## Akkermansia muciniphila Adenosylhomocysteinase (ahcY)

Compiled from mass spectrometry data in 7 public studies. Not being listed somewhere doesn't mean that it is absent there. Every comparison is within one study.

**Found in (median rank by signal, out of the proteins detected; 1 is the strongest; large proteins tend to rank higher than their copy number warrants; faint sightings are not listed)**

* cultured cells  #280 of 1300 (5 studies, 160 to 310)
* feces (Mus musculus with Bacteroides caecimuris with Akkermansia muciniphila)  #1300 of 3900 (1 study)

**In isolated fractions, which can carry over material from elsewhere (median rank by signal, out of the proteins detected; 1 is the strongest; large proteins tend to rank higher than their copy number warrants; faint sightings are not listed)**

* cultured cells, EV-free supernatant  #290 of 1000 (1 study)

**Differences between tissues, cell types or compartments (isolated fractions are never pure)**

* extracellular vesicles vs EV-free supernatant [secreted fractions of Akkermansia muciniphila culture medium]: 36-fold lower (n=3)